== Proteins co-purifying with FD T282A versus wild-type FD from Arabidopsis thaliana seedling nuclei ==

FD is a bZIP transcription factor whose C-terminal motif, when phosphorylated at threonine 282, is thought to be bound by 14-3-3 proteins as part of the florigen activation complex. HA-tagged FD carrying an alanine at this position, which cannot be phosphorylated, was pulled down with anti-HA beads from nuclei of cross-linked long-day-grown fd-3 seedlings and compared with the same pull-down of HA-tagged wild-type FD.

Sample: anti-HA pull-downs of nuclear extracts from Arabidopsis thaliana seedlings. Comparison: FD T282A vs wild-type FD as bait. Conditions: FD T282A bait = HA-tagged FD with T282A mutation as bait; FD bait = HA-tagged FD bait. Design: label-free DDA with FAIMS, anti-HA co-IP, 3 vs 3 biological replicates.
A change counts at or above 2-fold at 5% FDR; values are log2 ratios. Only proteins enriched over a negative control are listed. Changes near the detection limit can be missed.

Of 795 proteins compared, none was higher and 1 lower in “FD T282A bait” than in “FD bait”.

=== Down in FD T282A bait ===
GRF2 (14-3-3-like protein GF14 omega) | -2.4

The 14-3-3 isoform GRF2 (GF14 omega) was recovered about five-fold less with the T282A mutant, in line with phosphorylation of this residue supporting 14-3-3 binding.